**Phosphoglucosamine mutase (glmM) in Clostridioides difficile**

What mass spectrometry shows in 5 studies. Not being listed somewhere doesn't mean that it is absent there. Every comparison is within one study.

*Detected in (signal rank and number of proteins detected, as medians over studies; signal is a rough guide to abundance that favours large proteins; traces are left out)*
* cultured cells (Clostridioides difficile with Agathobacter rectalis); #220 of 1700 (1 study)
* cultured cells; #260 of 1600 (3 studies, 240 to 370)
* spores; #240 of 1100 (1 study)

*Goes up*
* Clostridioides difficile 630 grown anaerobically in mGAM medium | co-culture with Agathobacter rectalis vs mono-culture | 1.8× (n=4)

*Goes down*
* spores of Clostridioides difficile 630 vs vegetative cells of Clostridioides difficile 630 grown in culture | spores vs vegetative cells | 2.5× (n=3)